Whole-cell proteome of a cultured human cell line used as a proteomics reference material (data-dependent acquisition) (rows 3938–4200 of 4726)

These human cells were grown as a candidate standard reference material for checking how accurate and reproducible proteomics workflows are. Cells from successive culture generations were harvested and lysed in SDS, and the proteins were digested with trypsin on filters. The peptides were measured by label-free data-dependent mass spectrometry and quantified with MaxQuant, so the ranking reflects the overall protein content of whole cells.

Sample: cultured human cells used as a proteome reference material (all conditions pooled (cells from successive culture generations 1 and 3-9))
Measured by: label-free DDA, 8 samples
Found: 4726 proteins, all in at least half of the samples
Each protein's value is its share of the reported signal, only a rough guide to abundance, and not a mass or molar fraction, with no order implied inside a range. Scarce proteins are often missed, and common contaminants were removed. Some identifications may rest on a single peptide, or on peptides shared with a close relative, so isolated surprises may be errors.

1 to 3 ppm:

| gene name | description |
| --- | --- |
| ABCB8 | Mitochondrial potassium channel ATP-binding subunit |
| ABLIM1 | Actin-binding LIM protein 1 |
| AGPAT2 | 1-acyl-sn-glycerol-3-phosphate acyltransferase beta |
| AKR7A3 | Aldo-keto reductase family 7 member A3 |
| ALAD | Delta-aminolevulinic acid dehydratase |
| ALDH4A1 | Delta-1-pyrroline-5-carboxylate dehydrogenase, mitochondrial |
| ALG9 | Alpha-1,2-mannosyltransferase ALG9 |
| AP1G2 | AP-1 complex subunit gamma-like 2 |
| ARFIP2 | Arfaptin-2 |
| ARHGAP5 | Rho GTPase-activating protein 5 |
| ARHGEF16 | Rho guanine nucleotide exchange factor 16 |
| ARHGEF18 | Rho guanine nucleotide exchange factor 18 |
| ARID1A | AT-rich interactive domain-containing protein 1A |
| ARL6IP4 | ADP-ribosylation factor-like protein 6-interacting protein 4 |
| ARMC8 | Armadillo repeat-containing protein 8 |
| ARPC1A | Actin-related protein 2/3 complex subunit 1A |
| ATAD2 | ATPase family AAA domain-containing protein 2 |
| ATE1 | Arginyl-tRNA--protein transferase 1 |
| ATG4B | Cysteine protease ATG4B |
| ATG5 | Autophagy protein 5 |
| ATG9A | Autophagy-related protein 9A |
| ATRX | Transcriptional regulator ATRX |
| B3GAT3 | Galactosylgalactosylxylosylprotein 3-beta-glucuronosyltransferase 3 |
| BAG1 | BAG family molecular chaperone regulator 1 |
| BCL9L | B-cell CLL/lymphoma 9-like protein |
| BIRC7 | Baculoviral IAP repeat-containing protein 7 |
| BUB1B | Mitotic checkpoint serine/threonine-protein kinase BUB1 beta |
| C17orf75 | Protein Njmu-R1 |
| C2CD5 | C2 domain-containing protein 5 |
| C2orf49 | Ashwin |
| CARS2 | Probable cysteine--tRNA ligase, mitochondrial |
| CCZ1/CCZ1B | Vacuolar fusion protein CCZ1 homolog |
| CDCA5 | Sororin |
| CDK6 | Cyclin-dependent kinase 6 |
| CEP41 | Centrosomal protein of 41 kDa |
| CHM | Rab proteins geranylgeranyltransferase component A 1 |
| CIT | Citron Rho-interacting kinase |
| CLN6 | Ceroid-lipofuscinosis neuronal protein 6 |
| COQ8A | Atypical kinase COQ8A, mitochondrial |
| CORO7 | Coronin-7 |
| CRLF3 | Cytokine receptor-like factor 3 |
| CRTC2 | CREB-regulated transcription coactivator 2 |
| CTPS2 | CTP synthase 2 |
| CTSO | Cathepsin O |
| DAG1 | Dystroglycan 1 |
| DCAF8 | DDB1- and CUL4-associated factor 8 |
| DDX3Y | ATP-dependent RNA helicase DDX3Y |
| DHRS4 | Dehydrogenase/reductase SDR family member 4 |
| DHX38 | Pre-mRNA-splicing factor ATP-dependent RNA helicase PRP16 |
| DMAP1 | DNA methyltransferase 1-associated protein 1 |
| DNAJC3 | DnaJ homolog subfamily C member 3 |
| DOCK11 | Dedicator of cytokinesis protein 11 |
| DSN1 | Kinetochore-associated protein DSN1 homolog |
| DVL3/DVL2 | Segment polarity protein dishevelled homolog DVL-3 |
| ECT2 | Protein ECT2 |
| EED | Polycomb protein EED |
| EEIG1 | Early estrogen-induced gene 1 protein |
| EFL1 | Elongation factor-like GTPase 1 |
| EFNB1 | Ephrin-B1 |
| EIPR1 | EARP and GARP complex-interacting protein 1 |
| ELOA | Elongin-A |
| ELP4 | Elongator complex protein 4 |
| ENGASE | Cytosolic endo-beta-N-acetylglucosaminidase |
| ERBIN | Erbin |
| ETNK1 | Ethanolamine kinase 1 |
| FADS1 | Acyl-CoA (8-3)-desaturase |
| FAM219A | Protein FAM219A |
| FASTKD2 | FAST kinase domain-containing protein 2, mitochondrial |
| FASTKD5 | FAST kinase domain-containing protein 5, mitochondrial |
| FBXO7 | F-box only protein 7 |
| FCGRT | IgG receptor FcRn large subunit p51 |
| FEZ2 | Fasciculation and elongation protein zeta-2 |
| FHIP2A | FHF complex subunit HOOK interacting protein 2A |
| FHL1 | Four and a half LIM domains protein 1 |
| FKBP11 | Peptidyl-prolyl cis-trans isomerase FKBP11 |
| FKBP14 | Peptidyl-prolyl cis-trans isomerase FKBP14 |
| FN3K | Fructosamine-3-kinase |
| FNBP4 | Formin-binding protein 4 |
| FNTB | Protein farnesyltransferase subunit beta |
| FRG1 | Protein FRG1 |
| FUCA2 | Plasma alpha-L-fucosidase |
| FYCO1 | FYVE and coiled-coil domain-containing protein 1 |
| FYTTD1 | UAP56-interacting factor |
| GAK | Cyclin-G-associated kinase |
| GATAD2A | Transcriptional repressor p66-alpha |
| GATD1 | Glutamine amidotransferase-like class 1 domain-containing protein 1 |
| GBF1 | Golgi-specific brefeldin A-resistance guanine nucleotide exchange factor 1 |
| GBP2 | Guanylate-binding protein 2 |
| GGCX | Vitamin K-dependent gamma-carboxylase |
| GLYCTK | Glycerate kinase |
| GNPAT | Dihydroxyacetone phosphate acyltransferase |
| GOLGA7 | Golgin subfamily A member 7 |
| GPS2 | G protein pathway suppressor 2 |
| GPX2 | Glutathione peroxidase 2 |
| GPX8 | Probable glutathione peroxidase 8 |
| GRB10 | Growth factor receptor-bound protein 10 |
| GRK2 | Beta-adrenergic receptor kinase 1 |
| GTF2F2 | General transcription factor IIF subunit 2 |
| GTPBP10 | GTP-binding protein 10 |
| HECTD3 | E3 ubiquitin-protein ligase HECTD3 |
| HERC4 | Probable E3 ubiquitin-protein ligase HERC4 |
| HNF1A | Hepatocyte nuclear factor 1-alpha |
| HSD17B2 | 17-beta-hydroxysteroid dehydrogenase type 2 |
| HSDL1 | Inactive hydroxysteroid dehydrogenase-like protein 1 |
| IMPACT | Protein IMPACT |
| ING5/ING4 | Inhibitor of growth protein 5 |
| IQGAP3 | Ras GTPase-activating-like protein IQGAP3 |
| IRF2BPL | Probable E3 ubiquitin-protein ligase IRF2BPL |
| ITPK1 | Inositol-tetrakisphosphate 1-kinase |
| ITPRID2 | Protein ITPRID2 |
| JAG1 | Protein jagged-1 |
| JAK1 | Tyrosine-protein kinase JAK1 |
| JUNB | Transcription factor JunB |
| KAT7 | Histone acetyltransferase KAT7 |
| KCTD5 | BTB/POZ domain-containing protein KCTD5 |
| KIAA1217 | Sickle tail protein homolog |
| KIF11 | Kinesin-like protein KIF11 |
| KIF16B | Kinesin-like protein KIF16B |
| LENG8 | Leukocyte receptor cluster member 8 |
| LEO1 | RNA polymerase-associated protein LEO1 |
| LMAN2L | VIP36-like protein |
| LMO7 | LIM domain only protein 7 |
| LPIN2 | Phosphatidate phosphatase LPIN2 |
| LRRC40 | Leucine-rich repeat-containing protein 40 |
| LRRFIP2 | Leucine-rich repeat flightless-interacting protein 2 |
| LSM14B | Protein LSM14 homolog B |
| MAP3K20 | Mitogen-activated protein kinase kinase kinase 20 |
| MAP7D3 | MAP7 domain-containing protein 3 |
| MED22 | Mediator of RNA polymerase II transcription subunit 22 |
| MED25 | Mediator of RNA polymerase II transcription subunit 25 |
| METTL13 | eEF1A lysine and N-terminal methyltransferase |
| METTL15 | 12S rRNA N(4)-cytidine methyltransferase METTL15 |
| MFGE8 | Lactadherin |
| MFN2 | Mitofusin-2 |
| MFSD10 | Major facilitator superfamily domain-containing protein 10 |
| MMP7 | Matrilysin |
| MMS19 | MMS19 nucleotide excision repair protein homolog |
| MOCS3 | Adenylyltransferase and sulfurtransferase MOCS3 |
| MOSPD2 | Motile sperm domain-containing protein 2 |
| MTA1 | Metastasis-associated protein MTA1 |
| MTARC2/MTARC1 | Mitochondrial amidoxime reducing component 2 |
| MTCL2 | Microtubule cross-linking factor 2 |
| MTMR14 | Phosphatidylinositol-3,5-bisphosphate 3-phosphatase MTMR14 |
| MTUS1 | Microtubule-associated tumor suppressor 1 |
| MYO18B | Unconventional myosin-XVIIIb |
| MYO5C | Unconventional myosin-Vc |
| NADSYN1 | Glutamine-dependent NAD(+) synthetase |
| NAPRT | Nicotinate phosphoribosyltransferase |
| NECAP1 | Adaptin ear-binding coat-associated protein 1 |
| NEK7 | Serine/threonine-protein kinase Nek7 |
| NEK9 | Serine/threonine-protein kinase Nek9 |
| NFKBIB | NF-kappa-B inhibitor beta |
| NFXL1 | NF-X1-type zinc finger protein NFXL1 |
| NKAP | NF-kappa-B-activating protein |
| NRDC | Nardilysin |
| NUP188 | Nucleoporin NUP188 |
| NVL | Nuclear valosin-containing protein-like |
| OGFOD1 | Prolyl 3-hydroxylase OGFOD1 |
| ORC3 | Origin recognition complex subunit 3 |
| PAXBP1 | PAX3- and PAX7-binding protein 1 |
| PBRM1 | Protein polybromo-1 |
| PCCB | Propionyl-CoA carboxylase beta chain, mitochondrial |
| PDLIM7 | PDZ and LIM domain protein 7 |
| PGK2 | Phosphoglycerate kinase 2 |
| PLCB3 | 1-phosphatidylinositol 4,5-bisphosphate phosphodiesterase beta-3 |
| PLCG1 | 1-phosphatidylinositol 4,5-bisphosphate phosphodiesterase gamma-1 |
| PLK1 | Serine/threonine-protein kinase PLK1 |
| PNPLA2 | Patatin-like phospholipase domain-containing protein 2 |
| POLR1B | DNA-directed RNA polymerase I subunit RPA2 |
| POLR3D | DNA-directed RNA polymerase III subunit RPC4 |
| PREPL | Prolyl endopeptidase-like |
| PTCD1 | Pentatricopeptide repeat-containing protein 1, mitochondrial |
| PYROXD1 | Pyridine nucleotide-disulfide oxidoreductase domain-containing protein 1 |
| RAB11FIP5 | Rab11 family-interacting protein 5 |
| RAB29 | Ras-related protein Rab-7L1 |
| RABGAP1 | Rab GTPase-activating protein 1 |
| RBM26 | RNA-binding protein 26 |
| RBM33 | RNA-binding protein 33 |
| RDH14 | Retinol dehydrogenase 14 |
| RELCH | RAB11-binding protein RELCH |
| REPIN1 | DNA-binding protein REPIN1 |
| REPS1 | RalBP1-associated Eps domain-containing protein 1 |
| RFC1 | Replication factor C subunit 1 |
| RFT1 | Man(5)GlcNAc(2)-PP-dolichol translocation protein RFT1 |
| RILPL1 | RILP-like protein 1 |
| RIOK2 | Serine/threonine-protein kinase RIO2 |
| RIOK3 | Serine/threonine-protein kinase RIO3 |
| RMND1 | Required for meiotic nuclear division protein 1 homolog |
| RPP40 | Ribonuclease P protein subunit p40 |
| RTL8A/RTL8B | Retrotransposon Gag-like protein 8A |
| RUSF1 | RUS family member 1 |
| RWDD4 | RWD domain-containing protein 4 |
| SCAMP1 | Secretory carrier-associated membrane protein 1 |
| SEC14L1 | SEC14-like protein 1 |
| SEC14L2 | SEC14-like protein 2 |
| SEC22A | Vesicle-trafficking protein SEC22a |
| SELENOS | Selenoprotein S |
| SERPINB8 | Serpin B8 |
| SFSWAP | Splicing factor, suppressor of white-apricot homolog |
| SFXN4 | Sideroflexin-4 |
| SLC12A2 | Solute carrier family 12 member 2 |
| SLC27A1 | Long-chain fatty acid transport protein 1 |
| SLC30A1 | Proton-coupled zinc antiporter SLC30A1 |
| SLC30A5 | Proton-coupled zinc antiporter SLC30A5 |
| SLC35A2 | UDP-galactose translocator |
| SLC39A11 | Zinc transporter ZIP11 |
| SLC9A6 | Sodium/hydrogen exchanger 6 |
| SMG8 | Nonsense-mediated mRNA decay factor SMG8 |
| SNTB1 | Beta-1-syntrophin |
| SPTLC2 | Serine palmitoyltransferase 2 |
| SRA1 | Steroid receptor RNA activator 1 |
| SRFBP1 | Serum response factor-binding protein 1 |
| STBD1 | Starch-binding domain-containing protein 1 |
| STEAP2 | Metalloreductase STEAP2 |
| STEAP3 | Metalloreductase STEAP3 |
| STK10 | Serine/threonine-protein kinase 10 |
| STK38 | Serine/threonine-protein kinase 38 |
| STRA6 | Receptor for retinol uptake STRA6 |
| SUGP2 | SURP and G-patch domain-containing protein 2 |
| SYF2 | Pre-mRNA-splicing factor SYF2 |
| SYTL4 | Synaptotagmin-like protein 4 |
| TADA1 | Transcriptional adapter 1 |
| TAF6 | Transcription initiation factor TFIID subunit 6 |
| TELO2 | Telomere length regulation protein TEL2 homolog |
| TFB1M | Dimethyladenosine transferase 1, mitochondrial |
| TGFB1 | Transforming growth factor beta-1 proprotein |
| TMEM168 | Transmembrane protein 168 |
| TMEM181 | Transmembrane protein 181 |
| TMEM87B | Transmembrane protein 87B |
| TNIP1 | TNFAIP3-interacting protein 1 |
| TOR1B | Torsin-1B |
| TPCN1 | Two pore channel protein 1 |
| TRIM65 | E3 ubiquitin-protein ligase TRIM65 |
| TRIP10 | Cdc42-interacting protein 4 |
| TRIP4 | Activating signal cointegrator 1 |
| TRMT11 | tRNA (guanine(10)-N(2))-methyltransferase TRMT11 |
| TTC19 | Tetratricopeptide repeat protein 19, mitochondrial |
| TUT7 | Terminal uridylyltransferase 7 |
| TXNRD2 | Thioredoxin reductase 2, mitochondrial |
| UBE2J1 | Ubiquitin-conjugating enzyme E2 J1 |
| UBE4A | Ubiquitin conjugation factor E4 A |
| UBE4B | Ubiquitin conjugation factor E4 B |
| UNG | Uracil-DNA glycosylase |
| URB1 | Nucleolar pre-ribosomal-associated protein 1 |
| VEZF1 | Vascular endothelial zinc finger 1 |
| VPS11 | Vacuolar protein sorting-associated protein 11 homolog |
| VPS33B | Vacuolar protein sorting-associated protein 33B |
| VPS51 | Vacuolar protein sorting-associated protein 51 homolog |
| VRK2 | Serine/threonine-protein kinase VRK2 |
| WAPL | Wings apart-like protein homolog |
| WASH6P | WAS protein family homolog 6 |
| WDHD1 | WD repeat and HMG-box DNA-binding protein 1 |
| WDR13 | WD repeat-containing protein 13 |
| WDR45B | WD repeat domain phosphoinositide-interacting protein 3 |
| WRAP53 | Telomerase Cajal body protein 1 |
| ZBTB8OS | Protein archease |
| ZC2HC1A | Zinc finger C2HC domain-containing protein 1A |
| ZC3H4 | Zinc finger CCCH domain-containing protein 4 |
| ZC3HC1 | Zinc finger C3HC-type protein 1 |
| ZFAND1 | AN1-type zinc finger protein 1 |
| ZKSCAN1 | Zinc finger protein with KRAB and SCAN domains 1 |
| ZMYM3 | Zinc finger MYM-type protein 3 |
| ZNF687 | Zinc finger protein 687 |